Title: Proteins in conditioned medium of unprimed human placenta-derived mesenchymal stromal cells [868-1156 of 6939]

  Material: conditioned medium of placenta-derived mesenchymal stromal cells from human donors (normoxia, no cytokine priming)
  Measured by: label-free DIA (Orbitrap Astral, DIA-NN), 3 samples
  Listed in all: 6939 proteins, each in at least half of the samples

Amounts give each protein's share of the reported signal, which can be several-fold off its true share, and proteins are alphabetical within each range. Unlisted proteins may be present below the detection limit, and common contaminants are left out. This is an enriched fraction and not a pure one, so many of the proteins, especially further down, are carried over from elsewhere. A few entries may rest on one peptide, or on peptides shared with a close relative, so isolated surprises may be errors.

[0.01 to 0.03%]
  ADAM10 Disintegrin and metalloproteinase domain-containing protein 10 [O14672]	annotated in: cell membrane and Golgi
  ADAM19 Disintegrin and metalloproteinase domain-containing protein 19 [Q9H013]	annotated in: membrane
  AKR1C3 Aldo-keto reductase family 1 member C3 [P42330]	annotated in: cytoplasm
  ALDH1B1 Aldehyde dehydrogenase X, mitochondrial [P30837]	annotated in: mitochondrion
  ALDH9A1 4-trimethylaminobutyraldehyde dehydrogenase [P49189]	annotated in: cytoplasm and cytosol
  ALYREF THO complex subunit 4 [Q86V81]	annotated in: nucleus and cytoplasm
  ANKMY2 Ankyrin repeat and MYND domain-containing protein 2 [Q8IV38]	annotated in: cell projection and cilium
  ANTXR1 Anthrax toxin receptor 1 [Q9H6X2]	annotated in: cell membrane and cell projection
  APEX1 DNA repair nuclease/redox regulator APEX1 [P27695]	annotated in: nucleus and nucleolus
  ARHGAP1 Rho GTPase-activating protein 1 [Q07960]	annotated in: cytoplasm
  ARL3 ADP-ribosylation factor-like protein 3 [P36405]	annotated in: Golgi and cytoplasm
  ATG7 Ubiquitin-like modifier-activating enzyme ATG7 [O95352]	annotated in: cytoplasm and preautophagosomal structure
  ATOX1 Copper transport protein ATOX1 [O00244]
  ATP5MF ATP synthase F(0) complex subunit f, mitochondrial [P56134]	annotated in: mitochondrion
  B4GAT1 Beta-1,4-glucuronyltransferase 1 [O43505]	annotated in: Golgi
  BCAT1 Branched-chain-amino-acid aminotransferase, cytosolic [P54687]	annotated in: cytoplasm
  BDH2 Dehydrogenase/reductase SDR family member 6 [Q9BUT1]	annotated in: cytoplasm
  BICD2 Protein bicaudal D homolog 2 [Q8TD16]	annotated in: Golgi and cytoplasm
  BPNT1 3'(2'),5'-bisphosphate nucleotidase 1 [O95861]
  BRD9 Bromodomain-containing protein 9 [Q9H8M2]	annotated in: nucleus
  CAND1 Cullin-associated NEDD8-dissociated protein 1 [Q86VP6]	annotated in: cytoplasm and nucleus
  CANT1 Soluble calcium-activated nucleotidase 1 [Q8WVQ1]	annotated in: endoplasmic reticulum and Golgi
  CAPN1 Calpain-1 catalytic subunit [P07384]	annotated in: cytoplasm and cell membrane
  CAPRIN1 Caprin-1 [Q14444]	annotated in: cytoplasm and cytoplasmic ribonucleoprotein granule
  CCL7 C-C motif chemokine 7 [P80098]	annotated in: secreted
  CCN1 CCN family member 1 [O00622]	annotated in: secreted
  CD47 Leukocyte surface antigen CD47 [Q08722]	annotated in: cell membrane
  CD55 Complement decay-accelerating factor [P08174]	annotated in: cell membrane and secreted
  CD63 CD63 antigen [P08962]	annotated in: cell membrane and lysosome
  CDC37 Hsp90 co-chaperone Cdc37 [Q16543]	annotated in: cytoplasm
  CEMIP2 Cell surface hyaluronidase CEMIP2 [Q9UHN6]	annotated in: cell membrane
  CLTB Clathrin light chain B [P09497]	annotated in: cytoplasmic vesicle membrane and membrane
  CLUH Clustered mitochondria protein homolog [O75153]	annotated in: cytoplasm and cytoplasmic granule
  CNDP2 Cytosolic non-specific dipeptidase [Q96KP4]	annotated in: cytoplasm
  COL16A1 Collagen alpha-1(XVI) chain [Q07092]	annotated in: secreted and extracellular space
  COL7A1 Collagen alpha-1(VII) chain [Q02388]	annotated in: secreted and extracellular space
  COL8A1 Collagen alpha-1(VIII) chain [P27658]	annotated in: secreted and extracellular space
  COPS3 COP9 signalosome complex subunit 3 [Q9UNS2]	annotated in: cytoplasm and nucleus
  CORO1B Coronin-1B [Q9BR76]	annotated in: cytoplasm and cytoskeleton
  COX5B Cytochrome c oxidase subunit 5B, mitochondrial [P10606]	annotated in: mitochondrion
  CPOX Oxygen-dependent coproporphyrinogen-III oxidase, mitochondrial [P36551]	annotated in: mitochondrion
  CPPED1 Serine/threonine-protein phosphatase CPPED1 [Q9BRF8]	annotated in: cytoplasm
  CS Citrate synthase, mitochondrial [O75390]	annotated in: mitochondrion
  CTNNA1 Catenin alpha-1 [P35221]	annotated in: cytoplasm and cytoskeleton
  CTTN Src substrate cortactin [Q14247]	annotated in: cytoplasm and cytoskeleton
  CUL2 Cullin-2 [Q13617]	annotated in: nucleus
  CYB5R3 NADH-cytochrome b5 reductase 3 [P00387]	annotated in: endoplasmic reticulum and mitochondrion
  DCBLD2 Discoidin, CUB and LCCL domain-containing protein 2 [Q96PD2]	annotated in: membrane
  DCTN2 Dynactin subunit 2 [Q13561]	annotated in: cytoplasm and cytoskeleton
  DDX1 ATP-dependent RNA helicase DDX1 [Q92499]	annotated in: nucleus and cytoplasm
  DDX6 Probable ATP-dependent RNA helicase DDX6 [P26196]	annotated in: cytoplasm and p-body
  DHX15 ATP-dependent RNA helicase DHX15 [O43143]	annotated in: nucleus and nucleolus
  DHX9 ATP-dependent RNA helicase A [Q08211]	annotated in: nucleus and nucleoplasm
  DLG1 Disks large homolog 1 [Q12959]	annotated in: cell membrane and basolateral cell membrane
  DLST Dihydrolipoyllysine-residue succinyltransferase component of 2-oxoglutarate dehydrogenase complex, mitochondrial [P36957]	annotated in: mitochondrion and nucleus
  DNAJC3 DnaJ homolog subfamily C member 3 [Q13217]	annotated in: endoplasmic reticulum
  DNAJC8 DnaJ homolog subfamily C member 8 [O75937]	annotated in: nucleus
  DPP3 Dipeptidyl peptidase 3 [Q9NY33]	annotated in: cytoplasm and cytosol
  EIF2S3 Eukaryotic translation initiation factor 2 subunit 3 [P41091]	annotated in: cytoplasm and cytosol
  EIF3E Eukaryotic translation initiation factor 3 subunit E [P60228]	annotated in: cytoplasm and nucleus
  EIF3I Eukaryotic translation initiation factor 3 subunit I [Q13347]	annotated in: cytoplasm
  EIF3L Eukaryotic translation initiation factor 3 subunit L [Q9Y262]	annotated in: cytoplasm
  EIF3M Eukaryotic translation initiation factor 3 subunit M [Q7L2H7]	annotated in: cytoplasm
  EIF4E Eukaryotic translation initiation factor 4E [P06730]	annotated in: cytoplasm and p-body
  EIF5 Eukaryotic translation initiation factor 5 [P55010]	annotated in: cytoplasm
  EIF6 Eukaryotic translation initiation factor 6 [P56537]	annotated in: cytoplasm and nucleus
  EPS15L1 Epidermal growth factor receptor substrate 15-like 1 [Q9UBC2]	annotated in: cell membrane and nucleus
  ESD S-formylglutathione hydrolase [P10768]	annotated in: cytoplasm and cytoplasmic vesicle
  F10 Coagulation factor X [P00742]	annotated in: secreted
  F3 Tissue factor [P13726]	annotated in: membrane and secreted
  FAM3C Protein FAM3C [Q92520]	annotated in: secreted and cytoplasmic vesicle
  FAT1 Protocadherin Fat 1 [Q14517]	annotated in: cell membrane and nucleus
  FERMT2 Fermitin family homolog 2 [Q96AC1]	annotated in: cytoplasm and cell cortex
  FKBP3 Peptidyl-prolyl cis-trans isomerase FKBP3 [Q00688]	annotated in: nucleus
  FKBP9 Peptidyl-prolyl cis-trans isomerase FKBP9 [O95302]	annotated in: endoplasmic reticulum
  FUCA2 Plasma alpha-L-fucosidase [Q9BTY2]	annotated in: secreted
  G3BP2 Ras GTPase-activating protein-binding protein 2 [Q9UN86]	annotated in: cytoplasm and stress granule
  GAMT Guanidinoacetate N-methyltransferase [Q14353]
  GBA1 Lysosomal acid glucosylceramidase [P04062]	annotated in: lysosome
  GBF1 Golgi-specific brefeldin A-resistance guanine nucleotide exchange factor 1 [Q92538]	annotated in: Golgi and endoplasmic reticulum
  GCN1 Stalled ribosome sensor GCN1 [Q92616]	annotated in: cytoplasm
  GFPT1 Glutamine--fructose-6-phosphate aminotransferase [isomerizing] 1 [Q06210]
  GIPC1 PDZ domain-containing protein GIPC1 [O14908]	annotated in: cytoplasm and membrane
  GLUD1 Glutamate dehydrogenase 1, mitochondrial [P00367]	annotated in: mitochondrion and endoplasmic reticulum
  GNB4 Guanine nucleotide-binding protein subunit beta-4 [Q9HAV0]
  GNPTG N-acetylglucosamine-1-phosphotransferase subunit gamma [Q9UJJ9]	annotated in: secreted and Golgi
  GNS N-acetylglucosamine-6-sulfatase [P15586]	annotated in: lysosome
  GOT2 Aspartate aminotransferase, mitochondrial [P00505]	annotated in: mitochondrion and cell membrane
  GPHN Gephyrin [Q9NQX3]	annotated in: postsynaptic cell membrane and cell membrane
  GPS1 COP9 signalosome complex subunit 1 [Q13098]	annotated in: cytoplasm and nucleus
  GREM1 Gremlin-1 [O60565]	annotated in: secreted
  GRN Progranulin [P28799]	annotated in: secreted and lysosome
  GSR Glutathione reductase, mitochondrial [P00390]	annotated in: mitochondrion and cytoplasm
  HADHA Trifunctional enzyme subunit alpha, mitochondrial [P40939]	annotated in: mitochondrion
  HGF Hepatocyte growth factor [P14210]
  HNRNPA3 Heterogeneous nuclear ribonucleoprotein A3 [P51991]	annotated in: nucleus
  HNRNPL Heterogeneous nuclear ribonucleoprotein L [P14866]	annotated in: nucleus and nucleoplasm
  HPCAL1 Hippocalcin-like protein 1 [P37235]	annotated in: membrane
  HPRT1 Hypoxanthine-guanine phosphoribosyltransferase [P00492]	annotated in: cytoplasm
  HSBP1 Heat shock factor-binding protein 1 [O75506]	annotated in: nucleus
  HSPB6 Heat shock protein beta-6 [O14558]	annotated in: cytoplasm and nucleus
  HSPH1 Heat shock protein 105 kDa [Q92598]	annotated in: cytoplasm
  IKBIP Inhibitor of nuclear factor kappa-B kinase-interacting protein [Q70UQ0]	annotated in: endoplasmic reticulum
  IMPDH2 Inosine-5'-monophosphate dehydrogenase 2 [P12268]	annotated in: cytoplasm and nucleus
  INPP1 Inositol polyphosphate 1-phosphatase [P49441]
  INS Insulin [P01308]	annotated in: secreted
  ITGA1 Integrin alpha-1 [P56199]	annotated in: membrane
  ITM2B Integral membrane protein 2B [Q9Y287]	annotated in: Golgi and cell membrane
  KHSRP Far upstream element-binding protein 2 [Q92945]	annotated in: nucleus and cytoplasm
  LBP Lipopolysaccharide-binding protein [P18428]	annotated in: secreted and cytoplasmic granule membrane
  LDLR Low-density lipoprotein receptor [P01130]	annotated in: cell membrane and membrane
  LMNB1 Lamin-B1 [P20700]	annotated in: nucleus
  LTBP3 Latent-transforming growth factor beta-binding protein 3 [Q9NS15]	annotated in: secreted and extracellular space
  MAN2A1 Alpha-mannosidase 2 [Q16706]	annotated in: Golgi
  MANBA Beta-mannosidase [O00462]	annotated in: lysosome
  MASP1 Mannan-binding lectin serine protease 1 [P48740]	annotated in: secreted
  METRNL Meteorin-like protein [Q641Q3]	annotated in: secreted
  MYOF Myoferlin [Q9NZM1]	annotated in: cell membrane and nucleus
  NARS1 Asparagine--tRNA ligase, cytoplasmic [O43776]	annotated in: cytoplasm
  NFKB1 Nuclear factor NF-kappa-B p105 subunit [P19838]	annotated in: cytoplasm and nucleus
  NRDC Nardilysin [O43847]	annotated in: mitochondrion and cell projection
  NUDCD1 NudC domain-containing protein 1 [Q96RS6]	annotated in: cytoplasm and nucleus
  OLA1 Obg-like ATPase 1 [Q9NTK5]	annotated in: cytoplasm and nucleus
  P4HA2 Prolyl 4-hydroxylase subunit alpha-2 [O15460]	annotated in: endoplasmic reticulum
  PAFAH1B1 Platelet-activating factor acetylhydrolase IB subunit beta [P43034]	annotated in: cytoplasm and cytoskeleton
  PAFAH1B3 Platelet-activating factor acetylhydrolase IB subunit alpha1 [Q15102]	annotated in: cytoplasm
  PAPSS2 Bifunctional 3'-phosphoadenosine 5'-phosphosulfate synthase 2 [O95340]
  PDE5A cGMP-specific 3',5'-cyclic phosphodiesterase [O76074]
  PEPD Xaa-Pro dipeptidase [P12955]
  PFN2 Profilin-2 [P35080]	annotated in: cytoplasm and cytoskeleton
  PGM2 Phosphopentomutase [Q96G03]	annotated in: cytoplasm and cytosol
  PHB2 Prohibitin-2 [Q99623]	annotated in: mitochondrion and cytoplasm
  PHGDH D-3-phosphoglycerate dehydrogenase [O43175]
  PLXNB2 Plexin-B2 [O15031]	annotated in: cell membrane
  PPA1 Inorganic pyrophosphatase [Q15181]	annotated in: cytoplasm
  PPL Periplakin [O60437]	annotated in: cell junction and desmosome
  PPM1G Protein phosphatase 1G [O15355]	annotated in: cytoplasm and membrane
  PPP1CA Serine/threonine-protein phosphatase PP1-alpha catalytic subunit [P62136]	annotated in: cytoplasm and nucleus
  PREX1 Phosphatidylinositol 3,4,5-trisphosphate-dependent Rac exchanger 1 protein [Q8TCU6]	annotated in: cytoplasm and cytosol
  PRMT1 Protein arginine N-methyltransferase 1 [Q99873]	annotated in: nucleus and nucleoplasm
  PSG4 Pregnancy-specific beta-1-glycoprotein 4 [Q00888]	annotated in: secreted
  PSMC3 26S proteasome regulatory subunit 6A [P17980]	annotated in: cytoplasm and nucleus
  PSMC5 26S proteasome regulatory subunit 8 [P62195]	annotated in: cytoplasm and nucleus
  PSMC6 26S proteasome regulatory subunit 10B [P62333]	annotated in: cytoplasm and nucleus
  PSMD1 26S proteasome non-ATPase regulatory subunit 1 [Q99460]
  PSMD14 26S proteasome non-ATPase regulatory subunit 14 [O00487]
  PSMD3 26S proteasome non-ATPase regulatory subunit 3 [O43242]
  PSMD8 26S proteasome non-ATPase regulatory subunit 8 [P48556]
  PSMD9 26S proteasome non-ATPase regulatory subunit 9 [O00233]
  PSME3 Proteasome activator complex subunit 3 [P61289]	annotated in: nucleus and cytoplasm
  PTMA Prothymosin alpha [P06454]	annotated in: nucleus
  RAB14 Ras-related protein Rab-14 [P61106]	annotated in: recycling endosome and early endosome membrane
  RAB5C Ras-related protein Rab-5C [P51148]	annotated in: cell membrane and early endosome membrane
  RBX1 E3 ubiquitin-protein ligase RBX1 [P62877]	annotated in: cytoplasm and nucleus
  RHOC Rho-related GTP-binding protein RhoC [P08134]	annotated in: cell membrane and cleavage furrow
  RNPEP Aminopeptidase B [Q9H4A4]	annotated in: secreted
  RPL23 Large ribosomal subunit protein uL14 [P62829]	annotated in: cytoplasm
  RPL23A Large ribosomal subunit protein uL23 [P62750]	annotated in: cytoplasm and nucleus
  RPL38 Large ribosomal subunit protein eL38 [P63173]	annotated in: cytoplasm
  RPN1 Dolichyl-diphosphooligosaccharide--protein glycosyltransferase subunit 1 [P04843]	annotated in: endoplasmic reticulum and melanosome
  RPS19 Small ribosomal subunit protein eS19 [P39019]	annotated in: cytoplasm and nucleus
  RPS27 Small ribosomal subunit protein eS27 [P42677]	annotated in: cytoplasm and nucleus
  RRAS Ras-related protein R-Ras [P10301]	annotated in: cell membrane
  RRBP1 Ribosome-binding protein 1 [Q9P2E9]	annotated in: endoplasmic reticulum
  RTCB RNA-splicing ligase RtcB homolog [Q9Y3I0]	annotated in: nucleus and cytoplasm
  RUVBL1 RuvB-like 1 [Q9Y265]	annotated in: nucleus and nucleoplasm
  RUVBL2 RuvB-like 2 [Q9Y230]	annotated in: nucleus and nucleoplasm
  SCRN1 Secernin-1 [Q12765]	annotated in: cytoplasm
  SDCBP Syntenin-1 [O00560]	annotated in: cell junction and focal adhesion
  SERBP1 SERPINE1 mRNA-binding protein 1 [Q8NC51]	annotated in: cytoplasm and nucleus
  SERPINB9 Serpin B9 [P50453]	annotated in: cytoplasm
  SFXN1 Sideroflexin-1 [Q9H9B4]	annotated in: mitochondrion
  SLC16A3 Monocarboxylate transporter 4 [O15427]	annotated in: cell membrane and basolateral cell membrane
  SMS Spermine synthase [P52788]
  SNAP29 Synaptosomal-associated protein 29 [O95721]	annotated in: cytoplasm and Golgi
  SNRPD2 Small nuclear ribonucleoprotein Sm D2 [P62316]	annotated in: cytoplasm and cytosol
  SNX12 Sorting nexin-12 [Q9UMY4]	annotated in: membrane
  SNX3 Sorting nexin-3 [O60493]	annotated in: early endosome and cytoplasmic vesicle
  SRP72 Signal recognition particle subunit SRP72 [O76094]	annotated in: cytoplasm and endoplasmic reticulum
  SRSF6 Serine/arginine-rich splicing factor 6 [Q13247]	annotated in: nucleus
  SSR4 Translocon-associated protein subunit delta [P51571]	annotated in: endoplasmic reticulum
  ST13 Hsc70-interacting protein [P50502]	annotated in: cytoplasm
  STC1 Stanniocalcin-1 [P52823]	annotated in: secreted
  STUB1 E3 ubiquitin-protein ligase CHIP [Q9UNE7]	annotated in: cytoplasm and nucleus
  SUB1 Activated RNA polymerase II transcriptional coactivator p15 [P53999]	annotated in: nucleus
  SUMO1 Small ubiquitin-related modifier 1 [P63165]	annotated in: nucleus and cytoplasm
  TNFRSF11B Tumor necrosis factor receptor superfamily member 11B [O00300]	annotated in: secreted
  TPP1 Tripeptidyl-peptidase 1 [O14773]	annotated in: lysosome and melanosome
  TRHDE Thyrotropin-releasing hormone-degrading ectoenzyme [Q9UKU6]	annotated in: membrane
  TRIM28 Transcription intermediary factor 1-beta [Q13263]	annotated in: nucleus
  TWSG1 Twisted gastrulation protein homolog 1 [Q9GZX9]	annotated in: secreted
  UBE2I SUMO-conjugating enzyme UBC9 [P63279]	annotated in: nucleus and cytoplasm
  UBE2K Ubiquitin-conjugating enzyme E2 K [P61086]	annotated in: cytoplasm
  UGP2 UTP--glucose-1-phosphate uridylyltransferase [Q16851]	annotated in: cytoplasm
  USP5 Ubiquitin carboxyl-terminal hydrolase 5 [P45974]	annotated in: cytoplasm and stress granule
  UTRN Utrophin [P46939]	annotated in: postsynaptic cell membrane and cytoplasm
  VAT1L Synaptic vesicle membrane protein VAT-1 homolog-like [Q9HCJ6]
  VNN1 Pantetheinase [O95497]	annotated in: cell membrane
  VPS29 Vacuolar protein sorting-associated protein 29 [Q9UBQ0]	annotated in: cytoplasm and membrane
  VTA1 Vacuolar protein sorting-associated protein VTA1 homolog [Q9NP79]	annotated in: cytoplasm and endosome membrane
  WNT5A Protein Wnt-5a [P41221]	annotated in: secreted and extracellular space
  XPO1 Exportin-1 [O14980]	annotated in: cytoplasm and nucleus
  XRN2 5'-3' exoribonuclease 2 [Q9H0D6]	annotated in: nucleus and nucleolus
  YKT6 Synaptobrevin homolog YKT6 [O15498]	annotated in: cytoplasm and cytosol
  ZDHHC5 Palmitoyltransferase ZDHHC5 [Q9C0B5]	annotated in: cell membrane and synapse

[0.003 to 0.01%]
  ABCC4 ATP-binding cassette sub-family C member 4 [O15439]	annotated in: basolateral cell membrane and apical cell membrane
  ABCE1 ATP-binding cassette sub-family E member 1 [P61221]	annotated in: cytoplasm and mitochondrion
  ABHD14B Putative protein-lysine deacylase ABHD14B [Q96IU4]	annotated in: cytoplasm and nucleus
  ADAMTS5 A disintegrin and metalloproteinase with thrombospondin motifs 5 [Q9UNA0]	annotated in: secreted and extracellular space
  ANXA11 Annexin A11 [P50995]	annotated in: cytoplasm and melanosome
  ASPH Aspartyl/asparaginyl beta-hydroxylase [Q12797]	annotated in: endoplasmic reticulum and sarcoplasmic reticulum membrane
  ATP5F1D ATP synthase F(1) complex subunit delta, mitochondrial [P30049]	annotated in: mitochondrion
  AXL Tyrosine-protein kinase receptor UFO [P30530]	annotated in: cell membrane
  BZW1 eIF5-mimic protein 2 [Q7L1Q6]
  BZW2 eIF5-mimic protein 1 [Q9Y6E2]	annotated in: cytoplasm
  CIAPIN1 Anamorsin [Q6FI81]	annotated in: cytoplasm and nucleus
  COPG2 Coatomer subunit gamma-2 [Q9UBF2]	annotated in: cytoplasm and cytosol
  COX5A Cytochrome c oxidase subunit 5A, mitochondrial [P20674]	annotated in: mitochondrion
  CRK Adapter molecule crk [P46108]	annotated in: cytoplasm and cell membrane
  CWF19L1 CWF19-like protein 1 [Q69YN2]
  CYFIP1 Cytoplasmic FMR1-interacting protein 1 [Q7L576]	annotated in: cytoplasm and perinuclear region
  DLD Dihydrolipoyl dehydrogenase, mitochondrial [P09622]	annotated in: mitochondrion and nucleus
  DNAJC9 DnaJ homolog subfamily C member 9 [Q8WXX5]	annotated in: nucleus and cytoplasm
  DYNLL2 Dynein light chain 2, cytoplasmic [Q96FJ2]	annotated in: cytoplasm and cytoskeleton
  EEF1E1 Eukaryotic translation elongation factor 1 epsilon-1 [O43324]	annotated in: cytoplasm and cytosol
  EIF3D Eukaryotic translation initiation factor 3 subunit D [O15371]	annotated in: cytoplasm
  EIF3H Eukaryotic translation initiation factor 3 subunit H [O15372]	annotated in: cytoplasm
  EIF3K Eukaryotic translation initiation factor 3 subunit K [Q9UBQ5]	annotated in: nucleus and cytoplasm
  ELAVL1 ELAV-like protein 1 [Q15717]	annotated in: cytoplasm and nucleus
  EWSR1 RNA-binding protein EWS [Q01844]	annotated in: nucleus and cytoplasm
  FKBP2 Peptidyl-prolyl cis-trans isomerase FKBP2 [P26885]	annotated in: endoplasmic reticulum
  FNTA Protein farnesyltransferase/geranylgeranyltransferase type-1 subunit alpha [P49354]
  GRB2 Growth factor receptor-bound protein 2 [P62993]	annotated in: nucleus and cytoplasm
  GSPT1 Eukaryotic peptide chain release factor GTP-binding subunit ERF3A [P15170]
  GSPT2 Eukaryotic peptide chain release factor GTP-binding subunit ERF3B [Q8IYD1]	annotated in: cytoplasm
  GYG1 Glycogenin-1 [P46976]	annotated in: cytoplasm and nucleus
  HABP2 Factor VII-activating protease [Q14520]	annotated in: secreted
  HINT2 Adenosine 5'-monophosphoramidase HINT2 [Q9BX68]	annotated in: mitochondrion
  HNRNPF Heterogeneous nuclear ribonucleoprotein F [P52597]	annotated in: nucleus and nucleoplasm
  IDE Insulin-degrading enzyme [P14735]	annotated in: cytoplasm and cytosol
  IGF2BP1 Insulin-like growth factor 2 mRNA-binding protein 1 [Q9NZI8]	annotated in: nucleus and cytoplasm
  ILK Scaffold protein ILK [Q13418]	annotated in: cell junction and focal adhesion
  ITGA11 Integrin alpha-11 [Q9UKX5]	annotated in: membrane
  KARS1 Lysine--tRNA ligase [Q15046]	annotated in: cytoplasm and cytosol
  LMNB2 Lamin-B2 [Q03252]	annotated in: nucleus
  LONP1 Lon protease homolog, mitochondrial [P36776]	annotated in: mitochondrion
  LYPLA2 Acyl-protein thioesterase 2 [O95372]	annotated in: cytoplasm
  MACROH2A1 Core histone macro-H2A.1 [O75367]	annotated in: nucleus and chromosome
  MANF Mesencephalic astrocyte-derived neurotrophic factor [P55145]	annotated in: secreted and endoplasmic reticulum
  MGAT5 Alpha-1,6-mannosylglycoprotein 6-beta-N-acetylglucosaminyltransferase A [Q09328]	annotated in: Golgi and secreted
  MTAP S-methyl-5'-thioadenosine phosphorylase [Q13126]	annotated in: cytoplasm and nucleus
  MXRA8 Matrix remodeling-associated protein 8 [Q9BRK3]	annotated in: cell membrane and cell junction
  NAXE NAD(P)H-hydrate epimerase [Q8NCW5]	annotated in: mitochondrion and secreted
  OAF Out at first protein homolog [Q86UD1]
  OS9 Protein OS-9 [Q13438]	annotated in: endoplasmic reticulum
  P4HA1 Prolyl 4-hydroxylase subunit alpha-1 [P13674]	annotated in: endoplasmic reticulum
  PLS1 Plastin-1 [Q14651]	annotated in: cytoplasm and cell projection
  PPP1R7 Protein phosphatase 1 regulatory subunit 7 [Q15435]	annotated in: nucleus
  PRKAA1 5'-AMP-activated protein kinase catalytic subunit alpha-1 [Q13131]	annotated in: cytoplasm and nucleus
  PRKACA cAMP-dependent protein kinase catalytic subunit alpha [P17612]	annotated in: cytoplasm and cell membrane
  PSMC4 26S proteasome regulatory subunit 6B [P43686]	annotated in: cytoplasm and nucleus
  QPCT Glutaminyl-peptide cyclotransferase [Q16769]	annotated in: secreted
  RANBP1 Ran-specific GTPase-activating protein [P43487]
  RPL31 Large ribosomal subunit protein eL31 [P62899]	annotated in: cytoplasm
  RPL32 Large ribosomal subunit protein eL32 [P62910]	annotated in: cytoplasm
  RPS14 Small ribosomal subunit protein uS11 [P62263]	annotated in: cytoplasm and nucleus
  RPS28 Small ribosomal subunit protein eS28 [P62857]	annotated in: cytoplasm and cytosol
  RRAGC Ras-related GTP-binding protein C [Q9HB90]	annotated in: cytoplasm and nucleus
  RTN3 Reticulon-3 [O95197]	annotated in: endoplasmic reticulum and Golgi
  RTRAF RNA transcription, translation and transport factor protein [Q9Y224]	annotated in: nucleus and cytoplasm
  SAR1A Small COPII coat GTPase SAR1A [Q9NR31]	annotated in: endoplasmic reticulum and Golgi
  SEPTIN3 Neuronal-specific septin-3 [Q9UH03]	annotated in: cytoplasm and cytoskeleton
  SERPINA10 Protein Z-dependent protease inhibitor [Q9UK55]	annotated in: secreted
  SF3A1 Splicing factor 3A subunit 1 [Q15459]	annotated in: nucleus
  SHMT2 Serine hydroxymethyltransferase, mitochondrial [P34897]	annotated in: mitochondrion and cytoplasm
  SKP1 S-phase kinase-associated protein 1 [P63208]
  SLC25A5 ADP/ATP translocase 2 [P05141]	annotated in: mitochondrion and membrane
  SNRPD1 Small nuclear ribonucleoprotein Sm D1 [P62314]	annotated in: cytoplasm and cytosol
  TGFB2 Transforming growth factor beta-2 proprotein [P61812]	annotated in: secreted and extracellular space
  TIGAR Fructose-2,6-bisphosphatase TIGAR [Q9NQ88]	annotated in: cytoplasm and nucleus
  TMED10 Transmembrane emp24 domain-containing protein 10 [P49755]	annotated in: endoplasmic reticulum and Golgi
  TXNDC12 Thioredoxin domain-containing protein 12 [O95881]	annotated in: endoplasmic reticulum
  U2AF1 Splicing factor U2AF 35 kDa subunit [Q01081]	annotated in: nucleus
  UGGT1 UDP-glucose:glycoprotein glucosyltransferase 1 [Q9NYU2]	annotated in: endoplasmic reticulum
  VDAC3 Non-selective voltage-gated ion channel VDAC3 [Q9Y277]	annotated in: mitochondrion and membrane
  VEGFC Vascular endothelial growth factor C [P49767]	annotated in: secreted
  WDR77 Methylosome protein WDR77 [Q9BQA1]	annotated in: nucleus and cytoplasm
  YARS1 Tyrosine--tRNA ligase, cytoplasmic [P54577]	annotated in: cytoplasm and nucleus
  YBX1 Y-box-binding protein 1 [P67809]	annotated in: cytoplasm and nucleus